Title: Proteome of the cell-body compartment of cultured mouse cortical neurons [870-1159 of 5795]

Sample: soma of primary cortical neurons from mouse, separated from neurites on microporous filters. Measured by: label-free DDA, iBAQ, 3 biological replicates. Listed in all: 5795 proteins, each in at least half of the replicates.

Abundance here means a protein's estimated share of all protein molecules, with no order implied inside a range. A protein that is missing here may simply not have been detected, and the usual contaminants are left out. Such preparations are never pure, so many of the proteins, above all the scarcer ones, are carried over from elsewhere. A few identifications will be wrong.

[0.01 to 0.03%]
- Aak1 AP2-associated protein kinase 1: usual location: cell membrane and membrane
- Abce1 ATP-binding cassette sub-family E member 1: usual location: cytoplasm and mitochondrion
- Abi1 Abl interactor 1: usual location: cytoplasm and nucleus
- Acad9 Complex I assembly factor ACAD9, mitochondrial: usual location: mitochondrion
- Acot9/Acot10 Acyl-coenzyme A thioesterase 9, mitochondrial: usual location: mitochondrion
- Acsl3 Fatty acid CoA ligase Acsl3: usual location: mitochondrion and peroxisome
- Actr3b Actin-related protein 3B: usual location: cytoplasm and cytoskeleton
- Acyp1 Acylphosphatase-1
- Adprh ADP-ribosylhydrolase ARH1
- Agk Acylglycerol kinase, mitochondrial: usual location: mitochondrion
- Ahcy Adenosylhomocysteinase: usual location: cytoplasm and melanosome
- Ak3 GTP:AMP phosphotransferase AK3, mitochondrial: usual location: mitochondrion
- Alcam CD166 antigen: usual location: cell membrane and cell projection
- Aldh2 Aldehyde dehydrogenase, mitochondrial: usual location: mitochondrion
- Anp32e Acidic leucine-rich nuclear phosphoprotein 32 family member E: usual location: cytoplasm and nucleus
- Anxa6 Annexin A6: usual location: cytoplasm and melanosome
- Ap1g1 AP-1 complex subunit gamma-1: usual location: Golgi and cytoplasmic vesicle
- Ap1m1 AP-1 complex subunit mu-1: usual location: Golgi and cytoplasmic vesicle
- Ap3b2 AP-3 complex subunit beta-2: usual location: cytoplasmic vesicle and clathrin-coated vesicle membrane
- Ap3d1 AP-3 complex subunit delta-1: usual location: cytoplasm and Golgi
- Ap3m2 AP-3 complex subunit mu-2: usual location: Golgi and cytoplasmic vesicle membrane
- Apex1 DNA repair nuclease/redox regulator APEX1: usual location: nucleus and nucleolus
- Api5 Apoptosis inhibitor 5: usual location: nucleus and cytoplasm
- Apoo MICOS complex subunit Mic26: usual location: mitochondrion and endoplasmic reticulum
- App Amyloid-beta precursor protein: usual location: cell membrane and membrane
- Arcn1 Coatomer subunit delta: usual location: cytoplasm and Golgi
- Arf6 ADP-ribosylation factor 6: usual location: cytoplasm and cytosol
- Arl6ip1 ADP-ribosylation factor-like protein 6-interacting protein 1: usual location: endomembrane system and endoplasmic reticulum
- Armc1 Armadillo repeat-containing protein 1: usual location: cytoplasm and mitochondrion
- Armc6 Armadillo repeat-containing protein 6
- Arrb1 Beta-arrestin-1: usual location: cytoplasm and nucleus
- Asns Asparagine synthetase [glutamine-hydrolyzing]
- Bola2 BolA-like protein 2: usual location: cytoplasm and nucleus
- Brcc3 Lys-63-specific deubiquitinase BRCC36: usual location: nucleus and cytoplasm
- Bri3bp BRI3-binding protein: usual location: mitochondrion
- Btf3 Transcription factor BTF3: usual location: cytoplasm and nucleus
- Bub3 Mitotic checkpoint protein BUB3: usual location: nucleus and chromosome
- Cab39 Calcium-binding protein 39: usual location: cytoplasm
- Calb2 Calretinin: usual location: synapse and cell projection
- Camk4 Calcium/calmodulin-dependent protein kinase type IV: usual location: cytoplasm and nucleus
- Capns1 Calpain small subunit 1: usual location: cytoplasm and cell membrane
- Cat Catalase: usual location: peroxisome
- Cbx5 Chromobox protein homolog 5: usual location: nucleus and chromosome
- Cdipt CDP-diacylglycerol--inositol 3-phosphatidyltransferase: usual location: endoplasmic reticulum and cell membrane
- Chchd2 Coiled-coil-helix-coiled-coil-helix domain-containing protein 2: usual location: nucleus and mitochondrion
- Chtop Chromatin target of PRMT1 protein: usual location: nucleus and nucleolus
- Ciapin1 Anamorsin: usual location: cytoplasm and nucleus
- Cirbp Cold-inducible RNA-binding protein: usual location: nucleus and nucleoplasm
- Clu Clusterin: usual location: secreted and nucleus
- Cmas N-acylneuraminate cytidylyltransferase: usual location: nucleus
- Cnpy2 Protein canopy homolog 2: usual location: endoplasmic reticulum
- Copa Coatomer subunit alpha: usual location: cytoplasm and Golgi
- Copb1 Coatomer subunit beta: usual location: cytoplasm and Golgi
- Copb2 Coatomer subunit beta': usual location: cytoplasm and cytosol
- Cope Coatomer subunit epsilon: usual location: cytoplasm and Golgi
- Copg1 Coatomer subunit gamma-1: usual location: cytoplasm and cytosol
- Cops3 COP9 signalosome complex subunit 3: usual location: cytoplasm and nucleus
- Cops4 COP9 signalosome complex subunit 4: usual location: cytoplasm and nucleus
- Cops5 COP9 signalosome complex subunit 5: usual location: cytoplasm and cytosol
- Cops6 COP9 signalosome complex subunit 6: usual location: cytoplasm and nucleus
- Copz1 Coatomer subunit zeta-1: usual location: cytoplasm and Golgi
- Coro1b Coronin-1B: usual location: cytoplasm and cytoskeleton
- Cox17 Cytochrome c oxidase copper chaperone: usual location: mitochondrion and cytoplasm
- Csnk2a2 Casein kinase II subunit alpha': usual location: nucleus and cytoplasm
- Ctnnbip1 Beta-catenin-interacting protein 1: usual location: cytoplasm and nucleus
- Cyfip2 Cytoplasmic FMR1-interacting protein 2: usual location: cytoplasm and nucleus
- Dazap1 DAZ-associated protein 1: usual location: cytoplasm and nucleus
- Dcakd Dephospho-CoA kinase domain-containing protein
- Dctn5 Dynactin subunit 5: usual location: cytoplasm and cytoskeleton
- Dctn6 Dynactin subunit 6: usual location: cytoplasm and cytoskeleton
- Ddt D-dopachrome decarboxylase: usual location: cytoplasm
- Ddx17 Probable ATP-dependent RNA helicase DDX17: usual location: nucleus and nucleolus
- Dhcr24 Delta(24)-sterol reductase: usual location: endoplasmic reticulum and Golgi
- Dhrs1 Dehydrogenase/reductase SDR family member 1: usual location: endoplasmic reticulum
- Diras2 GTP-binding protein Di-Ras2: usual location: cell membrane
- Dlg3 Disks large homolog 3
- Dnajb11 DnaJ homolog subfamily B member 11: usual location: endoplasmic reticulum
- Dusp3 Dual specificity protein phosphatase 3: usual location: nucleus and cytoplasm
- Eef1e1 Eukaryotic translation elongation factor 1 epsilon-1: usual location: cytoplasm and nucleus
- Ehd1 EH domain-containing protein 1: usual location: recycling endosome membrane and early endosome membrane
- Ehd3 EH domain-containing protein 3: usual location: recycling endosome membrane and cell membrane
- Eif2s2 Eukaryotic translation initiation factor 2 subunit 2: usual location: cytoplasm and cytosol
- Eif3d Eukaryotic translation initiation factor 3 subunit D: usual location: cytoplasm
- Eif3h Eukaryotic translation initiation factor 3 subunit H: usual location: cytoplasm
- Eif3k Eukaryotic translation initiation factor 3 subunit K: usual location: nucleus and cytoplasm
- Eif3l Eukaryotic translation initiation factor 3 subunit L: usual location: cytoplasm
- Eif4b Eukaryotic translation initiation factor 4B
- Eif5 Eukaryotic translation initiation factor 5: usual location: cytoplasm
- Enoph1 Enolase-phosphatase E1: usual location: cytoplasm and nucleus
- Ensa Alpha-endosulfine: usual location: cytoplasm
- Epm2aip1 EPM2A-interacting protein 1: usual location: endoplasmic reticulum
- Erg28 Ergosterol biosynthetic protein 28 homolog: usual location: endoplasmic reticulum
- Etfb Electron transfer flavoprotein subunit beta: usual location: mitochondrion
- Fam136a Protein FAM136A
- Farp1 FERM, ARHGEF and pleckstrin domain-containing protein 1: usual location: cell membrane and synapse
- Fdps Farnesyl pyrophosphate synthase: usual location: cytoplasm
- Fkbp8 Peptidyl-prolyl cis-trans isomerase FKBP8: usual location: mitochondrion
- Fsd1 Fibronectin type III and SPRY domain-containing protein 1: usual location: cytoplasm and cytoskeleton
- Gaa Lysosomal alpha-glucosidase: usual location: lysosome
- Glg1 Golgi apparatus protein 1: usual location: cell membrane and Golgi
- Glo1 Lactoylglutathione lyase
- Glrx Glutaredoxin-1: usual location: cytoplasm
- Glrx5 Glutaredoxin-related protein 5, mitochondrial: usual location: mitochondrion
- Gm2a Ganglioside GM2 activator: usual location: lysosome
- Gm6793 Heterogeneous nuclear ribonucleoprotein A3
- Gnai2 Guanine nucleotide-binding protein G(i) subunit alpha-2: usual location: cytoplasm and cytoskeleton
- Gnb4 Guanine nucleotide-binding protein subunit beta-4
- Gprin1 G protein-regulated inducer of neurite outgrowth 1: usual location: cell membrane and cell projection
- Grcc10 Protein C10: usual location: cytoplasm
- Gucy1b1 Guanylate cyclase soluble subunit beta-1: usual location: cytoplasm
- H1-5 Histone H1.5: usual location: nucleus and chromosome
- H2bu2/H2bc26/H2bc21 H2B.U histone 2: usual location: nucleus and chromosome
- Hadha Trifunctional enzyme subunit alpha, mitochondrial: usual location: mitochondrion
- Hagh Hydroxyacylglutathione hydrolase, mitochondrial: usual location: mitochondrion and cytoplasm
- Hgs Hepatocyte growth factor-regulated tyrosine kinase substrate: usual location: cytoplasm and early endosome membrane
- Hibadh 3-hydroxyisobutyrate dehydrogenase, mitochondrial: usual location: mitochondrion
- Hmgb3 High mobility group protein B3: usual location: nucleus and chromosome
- Hmox2 Heme oxygenase 2: usual location: microsome membrane and endoplasmic reticulum
- Hnrnpa3 Heterogeneous nuclear ribonucleoprotein A3: usual location: nucleus
- Hnrnpr Heterogeneous nuclear ribonucleoprotein Q
- Homer1 Homer protein homolog 1: usual location: cytoplasm and postsynaptic density
- Hpcal1 Hippocalcin-like protein 1: usual location: membrane
- Hspa2 Heat shock-related 70 kDa protein 2: usual location: cytoplasm and cytoskeleton
- Iars1 Isoleucine--tRNA ligase, cytoplasmic: usual location: cytoplasm and cytosol
- Idh2 Isocitrate dehydrogenase [NADP], mitochondrial: usual location: mitochondrion
- Impa1 Inositol monophosphatase 1: usual location: cytoplasm
- Ipo7 Importin-7: usual location: cytoplasm and nucleus
- Ivd Isovaleryl-CoA dehydrogenase, mitochondrial: usual location: mitochondrion
- Khdrbs3 KH domain-containing, RNA-binding, signal transduction-associated protein 3: usual location: nucleus
- Khsrp Far upstream element-binding protein 2: usual location: nucleus and cytoplasm
- Kif21b Kinesin-like protein KIF21B: usual location: cytoplasm and cytoskeleton
- Kif5c Kinesin heavy chain isoform 5C: usual location: cytoplasm and cytoskeleton
- Lamp1 Lysosome-associated membrane glycoprotein 1: usual location: lysosome and endosome membrane
- Lancl1 Glutathione S-transferase LANCL1: usual location: cytoplasm and cell membrane
- Lars1 Leucine--tRNA ligase, cytoplasmic: usual location: cytoplasm
- Letm1 Mitochondrial proton/calcium exchanger protein: usual location: mitochondrion
- Lgalsl Galectin-related protein
- Lin7c Protein lin-7 homolog C: usual location: cell membrane and basolateral cell membrane
- Lonp1 Lon protease homolog, mitochondrial: usual location: mitochondrion
- Lrpap1 Alpha-2-macroglobulin receptor-associated protein: usual location: rough endoplasmic reticulum lumen and endoplasmic reticulum
- Lsm3 U6 snRNA-associated Sm-like protein LSm3: usual location: nucleus
- Maoa Amine oxidase [flavin-containing] A: usual location: mitochondrion
- Map2k4 Dual specificity mitogen-activated protein kinase kinase 4: usual location: cytoplasm and nucleus
- Mapk3 Mitogen-activated protein kinase 3: usual location: cytoplasm and nucleus
- Me1 NADP-dependent malic enzyme: usual location: cytoplasm
- Mob4 MOB-like protein phocein: usual location: cytoplasm and perinuclear region
- Mpc1 Mitochondrial pyruvate carrier 1: usual location: mitochondrion
- Mpdu1 Mannose-P-dolichol utilization defect 1 protein: usual location: membrane
- Msmo1 Methylsterol monooxygenase 1: usual location: endoplasmic reticulum
- Msra Mitochondrial peptide methionine sulfoxide reductase: usual location: mitochondrion and cytoplasm
- mt-Nd2 NADH-ubiquinone oxidoreductase chain 2: usual location: mitochondrion
- Mtco1 Cytochrome c oxidase subunit 1: usual location: mitochondrion
- Mvk Mevalonate kinase: usual location: cytoplasm and peroxisome
- Nans N-acetylneuraminate-9-phosphate synthase: usual location: cytoplasm
- Nbea Neurobeachin: usual location: membrane and endomembrane system
- Ndrg4 Protein NDRG4: usual location: cytoplasm and cytosol
- Ndufb5 NADH dehydrogenase [ubiquinone] 1 beta subcomplex subunit 5, mitochondrial: usual location: mitochondrion
- Ndufb6 NADH dehydrogenase [ubiquinone] 1 beta subcomplex subunit 6: usual location: mitochondrion
- Necab1 N-terminal EF-hand calcium-binding protein 1: usual location: cytoplasm
- Necap1 Adaptin ear-binding coat-associated protein 1: usual location: cytoplasmic vesicle and clathrin-coated vesicle membrane
- Nefl Neurofilament light polypeptide: usual location: cell projection and axon
- Nefm Neurofilament medium polypeptide: usual location: cytoplasm and cytoskeleton
- Nipsnap2 Protein NipSnap homolog 2: usual location: mitochondrion and cytoplasm
- Nmt1 Glycylpeptide N-tetradecanoyltransferase 1: usual location: cytoplasm and cytosol
- Nova2 RNA-binding protein Nova-2: usual location: nucleus
- Nrcam Neuronal cell adhesion molecule: usual location: cell membrane and cell projection
- Nsg2 Neuronal vesicle trafficking-associated protein 2: usual location: membrane and Golgi
- Nt5c 5'(3')-deoxyribonucleotidase, cytosolic type: usual location: cytoplasm
- Ntrk2 BDNF/NT-3 growth factors receptor: usual location: cell membrane and endosome membrane
- Nucb1 Nucleobindin-1: usual location: Golgi and cytoplasm
- Nudc Nuclear migration protein nudC: usual location: cytoplasm and cytoskeleton
- Nudcd3 NudC domain-containing protein 3
- Nudt21 Cleavage and polyadenylation specificity factor subunit 5: usual location: nucleus and cytoplasm
- Ociad1 OCIA domain-containing protein 1: usual location: endosome
- Oga Protein O-GlcNAcase: usual location: cytoplasm and nucleus
- Ogdhl 2-oxoglutarate dehydrogenase-like, mitochondrial
- Opa1 Dynamin-like GTPase OPA1, mitochondrial: usual location: mitochondrion
- Pabpc1 Polyadenylate-binding protein 1: usual location: cytoplasm and stress granule
- Palm Paralemmin-1: usual location: cell membrane and cell projection
- Pcyox1 Prenylcysteine oxidase 1: usual location: lysosome
- Pdcd6 Programmed cell death protein 6: usual location: endoplasmic reticulum and cytoplasmic vesicle
- Pde2a cGMP-dependent 3',5'-cyclic phosphodiesterase: usual location: cytoplasm and mitochondrion
- Pdhx Pyruvate dehydrogenase protein X component, mitochondrial: usual location: mitochondrion
- Pdia4 Protein disulfide-isomerase A4: usual location: endoplasmic reticulum and melanosome
- Pdxk Pyridoxal kinase: usual location: cytoplasm and cytosol
- Pdxp Chronophin: usual location: cytoplasm and cytosol
- Pfdn1 Prefoldin subunit 1
- Pfdn4 Prefoldin subunit 4
- Pgap1 GPI inositol-deacylase: usual location: endoplasmic reticulum
- Pgm2l1 Glucose 1,6-bisphosphate synthase: usual location: cytoplasm and cytosol
- Pgp Glycerol-3-phosphate phosphatase
- Pgrmc2 Membrane-associated progesterone receptor component 2: usual location: membrane and nucleus
- Phf24 PHD finger protein 24
- Phpt1 14 kDa phosphohistidine phosphatase: usual location: cytoplasm
- Phyhip Phytanoyl-CoA hydroxylase-interacting protein
- Pkia cAMP-dependent protein kinase inhibitor alpha
- Pld3 5'-3' exonuclease PLD3: usual location: endoplasmic reticulum and lysosome
- Plgrkt Plasminogen receptor (KT): usual location: cell membrane
- Por NADPH--cytochrome P450 reductase: usual location: endoplasmic reticulum
- Ppm1e Protein phosphatase 1E: usual location: nucleus and cytoplasm
- Ppp1r1a Protein phosphatase 1 regulatory subunit 1A
- Ppp1r1b Protein phosphatase 1 regulatory subunit 1B: usual location: cytoplasm
- Ppp2ca Serine/threonine-protein phosphatase 2A catalytic subunit alpha isoform: usual location: cytoplasm and nucleus
- Ppp2r2a Serine/threonine-protein phosphatase 2A 55 kDa regulatory subunit B alpha isoform
- Ppp6c Serine/threonine-protein phosphatase 6 catalytic subunit: usual location: mitochondrion and cytoplasm
- Prkaca cAMP-dependent protein kinase catalytic subunit alpha: usual location: cytoplasm and cell membrane
- Prnp Major prion protein: usual location: cell membrane and Golgi
- Prxl2a Peroxiredoxin-like 2A: usual location: cytoplasm and secreted
- Psmd4 26S proteasome non-ATPase regulatory subunit 4
- Psme2 Proteasome activator complex subunit 2
- Ptpa Serine/threonine-protein phosphatase 2A activator: usual location: cytoplasm and nucleus
- Rab1b Ras-related protein Rab-1B: usual location: cytoplasm and membrane
- Rab5a Ras-related protein Rab-5A: usual location: cell membrane and early endosome membrane
- Rab5c Ras-related protein Rab-5C: usual location: cell membrane and early endosome membrane
- Rab6a Ras-related protein Rab-6A: usual location: Golgi and cytoplasmic vesicle
- Rab6b Ras-related protein Rab-6B: usual location: Golgi and endoplasmic reticulum
- Rad23b UV excision repair protein RAD23 homolog B: usual location: nucleus and cytoplasm
- Rbm8a RNA-binding protein 8A: usual location: nucleus and cytoplasm
- Rdh11 Retinol dehydrogenase 11: usual location: endoplasmic reticulum
- Reep5 Receptor expression-enhancing protein
- Rheb GTP-binding protein Rheb: usual location: endomembrane system and lysosome
- Rtn1 Reticulon-1: usual location: endoplasmic reticulum and Golgi
- Ruvbl1 RuvB-like 1: usual location: nucleus and nucleoplasm
- Sacm1l Phosphatidylinositol-3-phosphatase SAC1: usual location: endoplasmic reticulum and Golgi
- Sccpdh Saccharopine dehydrogenase-like oxidoreductase
- Scg2 Secretogranin-2: usual location: secreted
- Scoc Short coiled-coil protein: usual location: Golgi and cytoplasm
- Sec13 Protein SEC13 homolog: usual location: cytoplasmic vesicle and copii-coated vesicle membrane
- Septin6 Septin-6: usual location: cytoplasm and cytoskeleton
- Sf3b5 Splicing factor 3B subunit 5: usual location: nucleus
- Sfxn5 Sideroflexin-5: usual location: mitochondrion
- Sh3gl1 Endophilin-A2: usual location: cytoplasm and early endosome membrane
- Slc12a5 Solute carrier family 12 member 5: usual location: cell membrane and cell projection
- Slc1a2 Excitatory amino acid transporter 2: usual location: cell membrane
- Snap47 Synaptosomal-associated protein 47: usual location: endomembrane system and cytoplasm
- Snd1 Staphylococcal nuclease domain-containing protein 1: usual location: cytoplasm and nucleus
- Snrnp70 U1 small nuclear ribonucleoprotein 70 kDa: usual location: nucleus and nucleoplasm
- Snrpb/Snrpn Small nuclear ribonucleoprotein-associated protein B: usual location: cytoplasm and cytosol
- Snx1 Sorting nexin-1: usual location: endosome membrane and Golgi
- Snx12 Sorting nexin-12: usual location: membrane
- Sri Sorcin: usual location: cytoplasm and sarcoplasmic reticulum membrane
- Srpk2 SRSF protein kinase 2: usual location: cytoplasm and nucleus
- Srsf5 Serine/arginine-rich splicing factor 5: usual location: nucleus
- Sub1 Activated RNA polymerase II transcriptional coactivator p15: usual location: nucleus
- Sugt1 Protein SGT1 homolog: usual location: cytoplasm and nucleus
- Surf4 Surfeit locus protein 4: usual location: endoplasmic reticulum and Golgi
- Syngr1 Synaptogyrin-1: usual location: cytoplasmic vesicle and secretory vesicle
- Tbc1d24 TBC1 domain family member 24: usual location: cell membrane and cytoplasm
- Tbcb Tubulin-folding cofactor B: usual location: cytoplasm and cytoskeleton
- Tfam Transcription factor A, mitochondrial: usual location: mitochondrion and nucleus
- Tfg TFG protein
- Timm10 Mitochondrial import inner membrane translocase subunit Tim10: usual location: mitochondrion
- Tm9sf2 Transmembrane 9 superfamily member 2: usual location: endosome membrane and Golgi
- Tm9sf3 Transmembrane 9 superfamily member 3: usual location: membrane
- Tmem14c Transmembrane protein 14C: usual location: mitochondrion
- Tmem30a Cell cycle control protein 50A: usual location: membrane and cell membrane
- Tmx2 Thioredoxin-related transmembrane protein 2: usual location: endoplasmic reticulum and mitochondrion
- Tmx4 Thioredoxin-related transmembrane protein 4: usual location: nucleus and endoplasmic reticulum
- Tnpo2 Transportin-2: usual location: cytoplasm and nucleus
- Tom1l2 TOM1-like protein 2
- Tomm20 Mitochondrial import receptor subunit TOM20 homolog: usual location: mitochondrion
- Tomm40 Mitochondrial import receptor subunit TOM40 homolog: usual location: mitochondrion
- Tpm3-rs7 Tropomyosin 3, related sequence 7
- Tprg1l Tumor protein p63-regulated gene 1-like protein: usual location: cytoplasmic vesicle and secretory vesicle
- Trap1 Heat shock protein 75 kDa, mitochondrial: usual location: mitochondrion
- Trappc2 Trafficking protein particle complex subunit 2: usual location: cytoplasm and perinuclear region
- Trappc3 Trafficking protein particle complex subunit 3: usual location: Golgi and endoplasmic reticulum
- Trim2 Tripartite motif-containing protein 2: usual location: cytoplasm
- Trmt112 Multifunctional methyltransferase subunit TRM112-like protein: usual location: nucleus and nucleoplasm
- Tubb4b Tubulin beta-4B chain: usual location: cytoplasm and cytoskeleton
- Tubb5 Tubulin beta-5 chain: usual location: cytoplasm and cytoskeleton
- Txn2 Thioredoxin, mitochondrial: usual location: mitochondrion
- Txndc17 Thioredoxin domain-containing protein 17: usual location: cytoplasm
- Txnl1 Thioredoxin-like protein 1: usual location: cytoplasm and nucleus
- Ube2o (E3-independent) E2 ubiquitin-conjugating enzyme UBE2O: usual location: cytoplasm and nucleus
- Ubqln1 Ubiquilin-1: usual location: nucleus and cytoplasm
- Uchl5 Ubiquitin carboxyl-terminal hydrolase isozyme L5: usual location: cytoplasm and nucleus
- Uso1 General vesicular transport factor p115: usual location: cytoplasm and cytosol
- Usp14 Ubiquitin carboxyl-terminal hydrolase 14: usual location: cytoplasm and cell membrane
- Vars1 Valine--tRNA ligase
- Vbp1 Prefoldin subunit 3: usual location: cytoplasm and nucleus
- Vgf Neurosecretory protein VGF: usual location: secreted and cytoplasmic vesicle
- Vma21 Vacuolar ATPase assembly integral membrane protein Vma21: usual location: endoplasmic reticulum and cytoplasmic vesicle
- Vta1 Vacuolar protein sorting-associated protein VTA1 homolog: usual location: cytoplasm and endosome membrane
- Vti1b Vesicle transport through interaction with t-SNAREs homolog 1B: usual location: early endosome membrane and late endosome membrane
- Wars1 Tryptophan--tRNA ligase, cytoplasmic: usual location: cytoplasm
- Wdr47 WD repeat-containing protein 47: usual location: cytoplasm and cytoskeleton
- Xpnpep1 Xaa-Pro aminopeptidase 1: usual location: cytoplasm and cytosol
- Xpo1 Exportin-1: usual location: cytoplasm and nucleus
- Ykt6 Synaptobrevin homolog YKT6: usual location: cytoplasm and cytosol